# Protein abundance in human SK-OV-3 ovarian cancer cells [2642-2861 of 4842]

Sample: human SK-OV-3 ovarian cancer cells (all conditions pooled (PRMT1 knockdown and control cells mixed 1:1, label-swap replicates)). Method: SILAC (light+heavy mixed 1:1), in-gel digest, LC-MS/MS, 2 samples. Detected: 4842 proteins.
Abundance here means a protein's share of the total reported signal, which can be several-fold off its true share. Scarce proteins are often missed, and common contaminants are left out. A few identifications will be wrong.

2642. PPP1R18 (Phostensin) [Q6NYC8] — 20 ppm
2643. CSRP2 (Cysteine and glycine-rich protein 2) [Q16527] — 20 ppm
2644. DPYSL4 (Dihydropyrimidinase-related protein 4) [O14531] — 20 ppm
2645. AFG2A (ATPase family gene 2 protein homolog A) [Q8NB90] — 20 ppm
2646. AGO2 (Protein argonaute-2) [Q9UKV8] — 20 ppm
2647. VPS37B (Vacuolar protein sorting-associated protein 37B) [Q9H9H4] — 20 ppm
2648. EML1 (Echinoderm microtubule-associated protein-like 1) [O00423] — 20 ppm
2649. HEXIM1 (Protein HEXIM1) [O94992] — 20 ppm
2650. WBP11 (WW domain-binding protein 11) [Q9Y2W2] — 20 ppm
2651. VMA21 (Vacuolar ATPase assembly integral membrane protein VMA21) [Q3ZAQ7] — 20 ppm
2652. TMEM41B (Transmembrane protein 41B) [Q5BJD5] — 20 ppm
2653. EML4 (Echinoderm microtubule-associated protein-like 4) [Q9HC35] — 20 ppm
2654. GTF2F1 (General transcription factor IIF subunit 1) [P35269] — 19 ppm
2655. YME1L1 (ATP-dependent zinc metalloprotease YME1L1) [Q96TA2] — 19 ppm
2656. GATD1 (Glutamine amidotransferase-like class 1 domain-containing protein 1) [Q8NB37] — 19 ppm
2657. BANF1 (Barrier-to-autointegration factor) [O75531] — 19 ppm, seen in 1 of 2
2658. RING1 (E3 ubiquitin-protein ligase RING1) [Q06587] — 19 ppm
2659. KCMF1 (E3 ubiquitin-protein ligase KCMF1) [Q9P0J7] — 19 ppm
2660. NUDT3 (Diphosphoinositol polyphosphate phosphohydrolase 1) [O95989] — 19 ppm
2661. MRPL21 (Large ribosomal subunit protein bL21m) [Q7Z2W9] — 19 ppm
2662. RANBP9 (Ran-binding protein 9) [Q96S59] — 19 ppm
2663. ELMOD2 (ELMO domain-containing protein 2) [Q8IZ81] — 19 ppm
2664. RNASET2 (Ribonuclease T2) [O00584] — 19 ppm
2665. TBK1 (Serine/threonine-protein kinase TBK1) [Q9UHD2] — 19 ppm
2666. GSDMD (Gasdermin-D) [P57764] — 19 ppm
2667. PLEKHA7 (Pleckstrin homology domain-containing family A member 7) [Q6IQ23] — 19 ppm
2668. KIF3A (Kinesin-like protein KIF3A) [Q9Y496] — 19 ppm
2669. CMYA5 (Cardiomyopathy-associated protein 5) [Q8N3K9] — 19 ppm, seen in 1 of 2
2670. COG7 (Conserved oligomeric Golgi complex subunit 7) [P83436] — 19 ppm
2671. SNRPF (Small nuclear ribonucleoprotein F) [P62306] — 19 ppm
2672. PIP4K2B (Phosphatidylinositol 5-phosphate 4-kinase type-2 beta) [P78356] — 19 ppm
2673. PAWR (PRKC apoptosis WT1 regulator protein) [Q96IZ0] — 19 ppm
2674. RBM15 (RNA-binding protein 15) [Q96T37] — 19 ppm
2675. C11orf98 (Uncharacterized protein C11orf98) [E9PRG8] — 19 ppm
2676. AKAP13 (A-kinase anchor protein 13) [Q12802] — 19 ppm
2677. MKRN2 (E3 ubiquitin-protein ligase makorin-2) [Q9H000] — 19 ppm
2678. PYCR1 (Pyrroline-5-carboxylate reductase 1, mitochondrial) [P32322] — 19 ppm
2679. ISCA1 (Iron-sulfur cluster assembly 1 homolog, mitochondrial) [Q9BUE6] — 19 ppm
2680. EXOSC9 (Exosome complex component RRP45) [Q06265] — 19 ppm
2681. MRPL14 (Large ribosomal subunit protein uL14m) [Q6P1L8] — 19 ppm
2682. CNPY3 (Protein canopy homolog 3) [Q9BT09] — 19 ppm
2683. SORCS2 (VPS10 domain-containing receptor SorCS2) [Q96PQ0] — 19 ppm
2684. TOMM7 (Mitochondrial import receptor subunit TOM7 homolog) [Q9P0U1] — 19 ppm
2685. INTS1 (Integrator complex subunit 1) [Q8N201] — 19 ppm
2686. TM9SF4 (Transmembrane 9 superfamily member 4) [Q92544] — 19 ppm
2687. ARFGEF1 (Brefeldin A-inhibited guanine nucleotide-exchange protein 1) [Q9Y6D6] — 19 ppm
2688. PDCL3 (Phosducin-like protein 3) [Q9H2J4] — 19 ppm
2689. QTRT1 (Queuine tRNA-ribosyltransferase catalytic subunit 1) [Q9BXR0] — 19 ppm
2690. LNPK (Endoplasmic reticulum junction formation protein lunapark) [Q9C0E8] — 19 ppm
2691. NF1 (Neurofibromin) [P21359] — 19 ppm
2692. ARFIP2 (Arfaptin-2) [P53365] — 19 ppm
2693. SPIN1 (Spindlin-1) [Q9Y657] — 19 ppm
2694. NF2 (Merlin) [P35240] — 19 ppm
2695. EMC7 (Endoplasmic reticulum membrane protein complex subunit 7) [Q9NPA0] — 19 ppm
2696. YTHDC2 (3'-5' RNA helicase YTHDC2) [Q9H6S0] — 19 ppm
2697. ABRAXAS2 (BRISC complex subunit Abraxas 2) [Q15018] — 19 ppm
2698. SSH3 (Protein phosphatase Slingshot homolog 3) [Q8TE77] — 19 ppm
2699. NT5C3A (Cytosolic 5'-nucleotidase 3A) [Q9H0P0] — 19 ppm
2700. FARP1 (FERM, ARHGEF and pleckstrin domain-containing protein 1) [Q9Y4F1] — 19 ppm
2701. APPL2 (DCC-interacting protein 13-beta) [Q8NEU8] — 18 ppm
2702. AHCTF1 (Protein ELYS) [Q8WYP5] — 18 ppm
2703. SAMHD1 (Deoxynucleoside triphosphate triphosphohydrolase SAMHD1) [Q9Y3Z3] — 18 ppm
2704. SORBS3 (Vinexin) [O60504] — 18 ppm
2705. RABL6 (Rab-like protein 6) [Q3YEC7] — 18 ppm
2706. DDT/DDTL (D-dopachrome decarboxylase) [P30046] — 18 ppm
2707. SMARCA1 (SWI/SNF-related matrix-associated actin-dependent regulator of chromatin subfamily A member 1) [P28370] — 18 ppm
2708. ANLN (Anillin) [Q9NQW6] — 18 ppm
2709. RMND1 (Required for meiotic nuclear division protein 1 homolog) [Q9NWS8] — 18 ppm
2710. EXOSC6 (Exosome complex component MTR3) [Q5RKV6] — 18 ppm
2711. SBF1 (Myotubularin-related protein 5) [O95248] — 18 ppm
2712. SEH1L (Nucleoporin SEH1) [Q96EE3] — 18 ppm
2713. MFN1 (Mitofusin-1) [Q8IWA4] — 18 ppm
2714. AP1S2 (AP-1 complex subunit sigma-2) [P56377] — 18 ppm
2715. RRP12 (RRP12-like protein) [Q5JTH9] — 18 ppm
2716. TAB1 (TGF-beta-activated kinase 1 and MAP3K7-binding protein 1) [Q15750] — 18 ppm
2717. GLTP (Glycolipid transfer protein) [Q9NZD2] — 18 ppm
2718. TIMM13 (Mitochondrial import inner membrane translocase subunit Tim13) [Q9Y5L4] — 18 ppm
2719. TMEM167A (Protein kish-A) [Q8TBQ9] — 18 ppm
2720. RBM7 (RNA-binding protein 7) [Q9Y580] — 18 ppm
2721. OSBPL10 (Oxysterol-binding protein-related protein 10) [Q9BXB5] — 18 ppm
2722. MEAK7 (MTOR-associated protein MEAK7) [Q6P9B6] — 18 ppm
2723. IFI16 (Gamma-interferon-inducible protein 16) [Q16666] — 18 ppm
2724. NDUFA2 (NADH dehydrogenase [ubiquinone] 1 alpha subcomplex subunit 2) [O43678] — 18 ppm
2725. EXOC2 (Exocyst complex component 2) [Q96KP1] — 18 ppm
2726. PPM1A (Protein phosphatase 1A) [P35813] — 18 ppm
2727. SNAP23 (Synaptosomal-associated protein 23) [O00161] — 18 ppm
2728. DPH5 (Diphthine methyl ester synthase) [Q9H2P9] — 18 ppm
2729. HTATSF1 (17S U2 SnRNP complex component HTATSF1) [O43719] — 18 ppm
2730. SCO1 (Protein SCO1 homolog, mitochondrial) [O75880] — 18 ppm
2731. HSD17B11 (Estradiol 17-beta-dehydrogenase 11) [Q8NBQ5] — 18 ppm
2732. CDC123 (Translation initiation factor eIF2 assembly protein) [O75794] — 18 ppm
2733. DENND10/DENND10P1 (DENN domain-containing protein 10) [Q8TCE6] — 18 ppm
2734. TRAPPC1 (Trafficking protein particle complex subunit 1) [Q9Y5R8] — 18 ppm
2735. TRMT6 (tRNA (adenine(58)-N(1))-methyltransferase non-catalytic subunit TRM6) [Q9UJA5] — 18 ppm
2736. BTF3L4 (Transcription factor BTF3 homolog 4) [Q96K17] — 18 ppm
2737. SLC44A1 (Choline transporter-like protein 1) [Q8WWI5] — 18 ppm
2738. ERAL1 (GTPase Era, mitochondrial) [O75616] — 18 ppm
2739. DGKA (Diacylglycerol kinase alpha) [P23743] — 18 ppm
2740. FUNDC2 (FUN14 domain-containing protein 2) [Q9BWH2] — 18 ppm
2741. L3HYPDH (Trans-3-hydroxy-L-proline dehydratase) [Q96EM0] — 18 ppm
2742. MAPRE2 (Microtubule-associated protein RP/EB family member 2) [Q15555] — 18 ppm
2743. BCAT2 (Branched-chain-amino-acid aminotransferase, mitochondrial) [O15382] — 18 ppm
2744. RABL3 (Rab-like protein 3) [Q5HYI8] — 18 ppm
2745. KLC2 (Kinesin light chain 2) [Q9H0B6] — 18 ppm
2746. BMS1 (Ribosome biogenesis protein BMS1 homolog) [Q14692] — 18 ppm
2747. SNX17 (Sorting nexin-17) [Q15036] — 18 ppm
2748. CD9 (CD9 antigen) [P21926] — 18 ppm
2749. TOLLIP (Toll-interacting protein) [Q9H0E2] — 18 ppm
2750. ANAPC7 (Anaphase-promoting complex subunit 7) [Q9UJX3] — 18 ppm
2751. SCAF8 (SR-related and CTD-associated factor 8) [Q9UPN6] — 18 ppm
2752. JAGN1 (Protein jagunal homolog 1) [Q8N5M9] — 18 ppm
2753. ACSF2 (Medium-chain acyl-CoA ligase ACSF2, mitochondrial) [Q96CM8] — 17 ppm
2754. MED1 (Mediator of RNA polymerase II transcription subunit 1) [Q15648] — 17 ppm
2755. PREB (Guanine nucleotide-exchange factor SEC12) [Q9HCU5] — 17 ppm
2756. HPCAL1/HPCA/NCALD (Hippocalcin-like protein 1) [P37235] — 17 ppm
2757. MRPS31 (Small ribosomal subunit protein mS31) [Q92665] — 17 ppm
2758. NEDD8 (Ubiquitin-like protein NEDD8) [Q15843] — 17 ppm
2759. TBRG4 (FAST kinase domain-containing protein 4) [Q969Z0] — 17 ppm
2760. MRPS30 (Large ribosomal subunit protein mL65) [Q9NP92] — 17 ppm
2761. IMP4 (U3 small nucleolar ribonucleoprotein protein IMP4) [Q96G21] — 17 ppm
2762. UBE2S (Ubiquitin-conjugating enzyme E2 S) [Q16763] — 17 ppm
2763. MICAL3 ([F-actin]-monooxygenase MICAL3) [Q7RTP6] — 17 ppm
2764. POLE4 (DNA polymerase epsilon subunit 4) [Q9NR33] — 17 ppm, seen in 1 of 2
2765. MALT1 (Mucosa-associated lymphoid tissue lymphoma translocation protein 1) [Q9UDY8] — 17 ppm
2766. LGMN (Legumain) [Q99538] — 17 ppm
2767. SLC4A7 (Sodium bicarbonate cotransporter 3) [Q9Y6M7] — 17 ppm
2768. TAP1 (Antigen peptide transporter 1) [Q03518] — 17 ppm
2769. DNM3 (Dynamin-3) [Q9UQ16] — 17 ppm
2770. BYSL (Bystin) [Q13895] — 17 ppm
2771. NUDT2 (Bis(5'-nucleosyl)-tetraphosphatase [asymmetrical]) [P50583] — 17 ppm
2772. KLC4 (Kinesin light chain 4) [Q9NSK0] — 17 ppm
2773. PBXIP1 (Pre-B-cell leukemia transcription factor-interacting protein 1) [Q96AQ6] — 17 ppm
2774. PPFIBP1 (Liprin-beta-1) [Q86W92] — 17 ppm
2775. RHOT2 (Mitochondrial Rho GTPase 2) [Q8IXI1] — 17 ppm
2776. OSTF1 (Osteoclast-stimulating factor 1) [Q92882] — 17 ppm
2777. ARHGAP17 (Rho GTPase-activating protein 17) [Q68EM7] — 17 ppm
2778. GTF3C3 (General transcription factor 3C polypeptide 3) [Q9Y5Q9] — 17 ppm
2779. LYPLAL1 (Lysophospholipase-like protein 1) [Q5VWZ2] — 17 ppm
2780. GCLM (Glutamate--cysteine ligase regulatory subunit) [P48507] — 17 ppm
2781. MFAP1 (Microfibrillar-associated protein 1) [P55081] — 17 ppm
2782. LARP4 (La-related protein 4) [Q71RC2] — 17 ppm
2783. MRPL18 (Large ribosomal subunit protein uL18m) [Q9H0U6] — 17 ppm
2784. COPS8 (COP9 signalosome complex subunit 8) [Q99627] — 17 ppm
2785. YTHDC1 (YTH domain-containing protein 1) [Q96MU7] — 17 ppm
2786. DUSP12 (Dual specificity protein phosphatase 12) [Q9UNI6] — 17 ppm
2787. CTPS2 (CTP synthase 2) [Q9NRF8] — 17 ppm
2788. DCTN4 (Dynactin subunit 4) [Q9UJW0] — 17 ppm
2789. OAS3 (2'-5'-oligoadenylate synthase 3) [Q9Y6K5] — 17 ppm
2790. DARS2 (Aspartate--tRNA ligase, mitochondrial) [Q6PI48] — 17 ppm
2791. NOP10 (H/ACA ribonucleoprotein complex subunit 3) [Q9NPE3] — 17 ppm
2792. ITGB5 (Integrin beta-5) [P18084] — 17 ppm
2793. TRIP10 (Cdc42-interacting protein 4) [Q15642] — 17 ppm
2794. UBA5 (Ubiquitin-like modifier-activating enzyme 5) [Q9GZZ9] — 17 ppm
2795. RPAP1 (RNA polymerase II-associated protein 1) [Q9BWH6] — 17 ppm
2796. TMEM160 (Transmembrane protein 160) [Q9NX00] — 17 ppm
2797. SLC12A2 (Solute carrier family 12 member 2) [P55011] — 17 ppm
2798. ACSS2 (Acetyl-coenzyme A synthetase, cytoplasmic) [Q9NR19] — 17 ppm
2799. CHMP5 (Charged multivesicular body protein 5) [Q9NZZ3] — 17 ppm
2800. UBQLN2 (Ubiquilin-2) [Q9UHD9] — 17 ppm
2801. DDX39A (ATP-dependent RNA helicase DDX39A) [O00148] — 17 ppm
2802. EXOC1 (Exocyst complex component 1) [Q9NV70] — 17 ppm
2803. AUP1 (Lipid droplet-regulating VLDL assembly factor AUP1) [Q9Y679] — 17 ppm
2804. GTF3C4 (General transcription factor 3C polypeptide 4) [Q9UKN8] — 17 ppm
2805. SPART (Spartin) [Q8N0X7] — 17 ppm
2806. AGK (Acylglycerol kinase, mitochondrial) [Q53H12] — 17 ppm
2807. NOLC1 (Nucleolar and coiled-body phosphoprotein 1) [Q14978] — 17 ppm
2808. SREK1 (Splicing regulatory glutamine/lysine-rich protein 1) [Q8WXA9] — 17 ppm
2809. GMPPB (Mannose-1-phosphate guanylyltransferase catalytic subunit beta) [Q9Y5P6] — 17 ppm
2810. DDX20 (Probable ATP-dependent RNA helicase DDX20) [Q9UHI6] — 17 ppm
2811. RP2 (Protein XRP2) [O75695] — 17 ppm
2812. FGD4 (FYVE, RhoGEF and PH domain-containing protein 4) [Q96M96] — 17 ppm
2813. FPGS (Folylpolyglutamate synthase, mitochondrial) [Q05932] — 17 ppm
2814. WDR12 (Ribosome biogenesis protein WDR12) [Q9GZL7] — 16 ppm
2815. ARHGEF2 (Rho guanine nucleotide exchange factor 2) [Q92974] — 16 ppm
2816. PEX16 (Peroxisomal membrane protein PEX16) [Q9Y5Y5] — 16 ppm
2817. DBI (Acyl-CoA-binding protein) [P07108] — 16 ppm
2818. OPTN (Optineurin) [Q96CV9] — 16 ppm
2819. GTF2A2 (Transcription initiation factor IIA subunit 2) [P52657] — 16 ppm
2820. DDX54 (ATP-dependent RNA helicase DDX54) [Q8TDD1] — 16 ppm
2821. JPT1 (Jupiter microtubule associated homolog 1) [Q9UK76] — 16 ppm
2822. TELO2 (Telomere length regulation protein TEL2 homolog) [Q9Y4R8] — 16 ppm
2823. MAP2 (Microtubule-associated protein 2) [P11137] — 16 ppm
2824. GLYR1 (Cytokine-like nuclear factor N-PAC) [Q49A26] — 16 ppm
2825. ENOPH1 (Enolase-phosphatase E1) [Q9UHY7] — 16 ppm
2826. BOP1 (Ribosome biogenesis protein BOP1) [Q14137] — 16 ppm
2827. EXOSC7 (Exosome complex component RRP42) [Q15024] — 16 ppm
2828. ABCC4 (ATP-binding cassette sub-family C member 4) [O15439] — 16 ppm
2829. KGD4 (Alpha-ketoglutarate dehydrogenase component 4) [P82909] — 16 ppm
2830. CHLSN (Protein cholesin) [Q9BRJ6] — 16 ppm
2831. ECE1 (Endothelin-converting enzyme 1) [P42892] — 16 ppm
2832. VPS36 (Vacuolar protein-sorting-associated protein 36) [Q86VN1] — 16 ppm
2833. ATP6V1D (V-type proton ATPase subunit D) [Q9Y5K8] — 16 ppm
2834. SUZ12 (Polycomb protein SUZ12) [Q15022] — 16 ppm
2835. CPT2 (Carnitine O-palmitoyltransferase 2, mitochondrial) [P23786] — 16 ppm
2836. PTPMT1 (Phosphatidylglycerophosphatase and protein-tyrosine phosphatase 1) [Q8WUK0] — 16 ppm
2837. BNIP2 (BCL2/adenovirus E1B 19 kDa protein-interacting protein 2) [Q12982] — 16 ppm
2838. PAAF1 (Proteasomal ATPase-associated factor 1) [Q9BRP4] — 16 ppm
2839. RAD23A (UV excision repair protein RAD23 homolog A) [P54725] — 16 ppm
2840. CPQ (Carboxypeptidase Q) [Q9Y646] — 16 ppm
2841. NOC3L (Nucleolar complex protein 3 homolog) [Q8WTT2] — 16 ppm
2842. RAB22A (Ras-related protein Rab-22A) [Q9UL26] — 16 ppm
2843. TAOK1 (Serine/threonine-protein kinase TAO1) [Q7L7X3] — 16 ppm
2844. COG5 (Conserved oligomeric Golgi complex subunit 5) [Q9UP83] — 16 ppm
2845. HSPA4L (Heat shock 70 kDa protein 4L) [O95757] — 16 ppm
2846. SAR1B (Small COPII coat GTPase SAR1B) [Q9Y6B6] — 16 ppm
2847. HK2 (Hexokinase-2) [P52789] — 16 ppm
2848. BCAP29 (B-cell receptor-associated protein 29) [Q9UHQ4] — 16 ppm
2849. SMPD4 (Sphingomyelin phosphodiesterase 4) [Q9NXE4] — 16 ppm
2850. TMED5 (Transmembrane emp24 domain-containing protein 5) [Q9Y3A6] — 16 ppm
2851. UPF2 (Regulator of nonsense transcripts 2) [Q9HAU5] — 16 ppm
2852. NUP35 (Nucleoporin NUP35) [Q8NFH5] — 16 ppm
2853. MRPS28 (Small ribosomal subunit protein bS1m) [Q9Y2Q9] — 16 ppm
2854. FMC1 (Protein FMC1 homolog) [Q96HJ9] — 16 ppm
2855. LCLAT1 (Lysocardiolipin acyltransferase 1) [Q6UWP7] — 16 ppm
2856. GABPA (GA-binding protein alpha chain) [Q06546] — 16 ppm
2857. DCAF7 (DDB1- and CUL4-associated factor 7) [P61962] — 16 ppm
2858. TMEM223 (Transmembrane protein 223) [A0PJW6] — 16 ppm
2859. FTO (Alpha-ketoglutarate-dependent dioxygenase FTO) [Q9C0B1] — 16 ppm
2860. FSTL1 (Follistatin-related protein 1) [Q12841] — 16 ppm
2861. NUDT11/NUDT10 (Diphosphoinositol polyphosphate phosphohydrolase 3-beta) [Q96G61] — 16 ppm